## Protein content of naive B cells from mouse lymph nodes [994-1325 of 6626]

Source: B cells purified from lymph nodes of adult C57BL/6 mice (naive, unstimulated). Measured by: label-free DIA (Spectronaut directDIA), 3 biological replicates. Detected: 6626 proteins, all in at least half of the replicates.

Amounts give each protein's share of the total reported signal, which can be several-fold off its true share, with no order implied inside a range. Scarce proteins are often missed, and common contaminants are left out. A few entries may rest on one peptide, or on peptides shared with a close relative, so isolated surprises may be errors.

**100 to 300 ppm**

Abcf1
Abracl
Acadm
Acadvl
Aco1
Adprh
Akr1a1
Apbb1ip
Arhgap30
Arhgef6
Bclaf1
Cast
Cbr1
Cd38
Cdc37
Chd3
Chtop
Clint1
Cmpk2
Copg2
Cops4
Ctbp1
Ctcf
Ctps2
Ctsz
Dctn1
Ddx42
Ddx47
Dis3
Dnajc7
Eif3i
Eif3m
Eif4g2
Eif5
Erap1
Erh
Eri1
Erp44
Fam107b
Fam98b
Fkbp1a
Flii
Gars1
Gga2
Glg1
Gls
Haao
Heatr1
Hvcn1
Iars2
Igkc
Ik
Ikzf1
Itpr2
Kdm3b
Lars1
Lman2
Lrba
Lsm6
Ly6d
M6pr
Mob1b
Mogs
Mri1
Myg1
Myh4
Napa
Nars1
Nat10
Ncf2
Ndufa10
Ndufs3
Npm3
Ola1
Pnn
Ppa1
Ppid
Prkacb
Prkcsh
Prpsap2
Psmb9
Psmd14
Qdpr
Rab4b
Rab8a
Rabep2
Rad23b
Rap1gds1
Rassf2
Rcsd1
Rpl18
Sacm1l
Sap18
Sfxn3
Sin3a
Skp1
Snx3
Snx9
Srp72
Srsf10
Srsf11
Srsf6
Stag2
Stat5b
Sugt1
Tmed10
Tmx3
Tomm70
Trrap
Tsnax
Uso1
Usp24
Vps4b
Wasf2
Zdbf2

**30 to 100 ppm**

Ablim1
Acaa1a
Acss1
Acyp1
Adk
Adss2
Aip
Aldh3a2
Ap3b1
Apoa1
Apobec3
Aprt
Aqr
Arf6
Arfgef1
Arhgap1
Arhgef2
Arl6ip5
Atp2a2
Atp5me
Atxn2l
Bcas2
Blmh
Blvra
Btf3
Bud31
C3
Casp1
Cd37
Cd47
Cdc73
Cdk11b
Cdkn2aip
Cep135
Cherp
Cisd2
Ckap5
Cox5a
Cpsf3
Crem
Crkl
Csnk2a1
Ctnnbl1
Cybb
Ddx18
Ddx19a
Dido1
Dok3
Dpf2
Dpm1
Echs1
Ecpas
Edc4
Edf1
Eed
Ehd3
Ehd4
Eif1
Eif3f
Eif3g
Eif3h
Eif4b
Eif4h
Eif5b
Ep400
Exosc10
Fau
Flnb
Gabpa
Gatad2b
Gmip
H2-DMa
H2-DMb1
H2bc21
Hadh
Herc4
Hexb
Hmox2
Hsd17b11
Hsd17b12
Huwe1
Ide
Idh3b
Ifi35
Ikbkb
Ipo7
Irgm1
Isyna1
Itgal
Itgb2
Itih2
Itpr1
Itsn2
Kmo
Kmt5c
Kynu
Lgals1
Lrrfip1
Mcm2
Mcm3
Mcm5
Mcm7
Mif
Mlec
Morc3
Msh2
Msh6
Mta3
Mtarc2
Mvp
Naa15
Ndufa13
Ndufa8
Ndufb10
Nhp2
Nipbl
Nmt1
Nrdc
Nsmce1
Nucb1
Nudc
Nup133
Nup153
Ogt
Opa1
Parp3
Pcmt1
Pcnp
Pdcd11
Pfkp
Pgp
Phf3
Phf5a
Pi4ka
Pik3r4
Pmm2
Pmpcb
Ppp1cb
Ppp6c
Ppp6r1
Pqbp1
Prpf3
Prpf4
Prpsap1
Prrc2c
Psmd4
Psmd7
Purb
Pxk
Q9D937, Uncharacterized protein C11orf98 homolog
Rab10
Rab18
Ranbp3
Rbbp7
Rbm17
Rbmxl1
Rela
Rhof
Rnmt
Rnps1
Rpl36a
Rps27a
Rps29
Rufy1
Samm50
Sar1b
Sash3
Sbds
Sephs1
Septin2
Septin6
Septin9
Sfxn1
Sgpl1
Smarcd2
Smarce1
Snap29
Snrpb2
Snrpg
Snx1
Spag7
Spag9
Spcs3
Srp54
Ssbp1
Stag1
Stat6
Strap
Strbp
Strn
Stx7
Surf4
Themis2
Thoc2
Tmed9
Ttc38
Txndc5
Txnrd1
Uap1l1
Ubap2l
Ube2m
Ugp2
Uqcrfs1
Uqcrh
Vac14
Vps26a
Vrk3
Wbp11
Wdr82
Xab2
Xpo7
Xrcc5
Xrcc6
Yars1
Zbtb33
Zc3hav1
Znf22